## Oryza sativa Os07g0506000, Os07g0506000 protein [A3BK49]

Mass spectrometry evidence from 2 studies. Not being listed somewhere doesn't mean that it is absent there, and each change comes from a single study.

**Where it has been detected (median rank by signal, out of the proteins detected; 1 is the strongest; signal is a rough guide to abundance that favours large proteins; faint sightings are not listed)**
seed	#1800 of 6000 (1 study)
leaf	#4400 of 7700 (2 studies, 3400 to 5300)

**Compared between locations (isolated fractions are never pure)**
Oryza sativa | seed vs leaf | 4.7-fold higher (n=3)